== Aedes aegypti 5577327 (GOLD domain-containing protein) ==

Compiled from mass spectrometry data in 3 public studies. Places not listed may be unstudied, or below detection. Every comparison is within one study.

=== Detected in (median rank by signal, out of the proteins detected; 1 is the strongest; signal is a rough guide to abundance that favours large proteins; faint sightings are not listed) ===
* Aag-2 cells — no. 680 of 1400 (1 study)
* Aag-2 cells (Aedes aegypti with Chikungunya virus) — no. 700 of 1300 (1 study)
* midgut — no. 1200 of 2900 (1 study)
* testis (Aedes aegypti with Wolbachia pipientis) — no. 1300 of 2400 (1 study)

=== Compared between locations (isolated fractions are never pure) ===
* Aedes aegypti | early embryo vs testis | quantified only in testis (n=3)